**PI 19:1_20:4**

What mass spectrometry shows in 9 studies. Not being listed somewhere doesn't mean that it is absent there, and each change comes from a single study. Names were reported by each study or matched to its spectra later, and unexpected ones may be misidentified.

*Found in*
• liver (Mus musculus) [3 studies]
• skeletal muscle (Danio rerio) [1 study]
• A375 cells (Homo sapiens) [1 study]
• A549 cells (Homo sapiens) [1 study]
• A549 cells (Homo sapiens with Rickettsia parkeri) [1 study]
• MIA PaCa-2 cells (Homo sapiens) [1 study]
• RCC4 cells (Homo sapiens) [1 study]
• liver tumor (Mus musculus) [1 study]
• bone marrow-derived macrophages (Mus musculus) [1 study]